## Arabidopsis thaliana RAN3 GTP-binding nuclear protein Ran-3

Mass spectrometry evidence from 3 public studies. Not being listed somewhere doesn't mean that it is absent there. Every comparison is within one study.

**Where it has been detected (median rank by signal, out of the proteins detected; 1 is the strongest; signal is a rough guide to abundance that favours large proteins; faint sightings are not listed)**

root: no. 3500 of 7800 (2 studies, 2900 to 4100)

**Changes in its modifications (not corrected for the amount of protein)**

K102 ubiquitination (K-ε-GG) (Q8H156): dexamethasone (10 µM, 6 h, VND7 induction) vs mock, in VND7-VP16-GR line [10-day-old Arabidopsis thaliana seedlings]: 2.3× higher (n=4)
K26 ubiquitination (K-ε-GG) (Q8H156): dexamethasone (10 µM, 6 h, VND7 induction) vs mock, in VND7-VP16-GR line [10-day-old Arabidopsis thaliana seedlings]: 2.3× higher (n=4)
K40 ubiquitination (K-ε-GG) (Q8H156): dexamethasone (10 µM, 6 h, VND7 induction) vs mock, in VND7-VP16-GR line [10-day-old Arabidopsis thaliana seedlings]: 2.6× higher (n=4)
K74 ubiquitination (K-ε-GG) (Q8H156): dexamethasone (10 µM, 6 h, VND7 induction) vs mock, in VND7-VP16-GR line [10-day-old Arabidopsis thaliana seedlings]: 2.1× higher (n=4)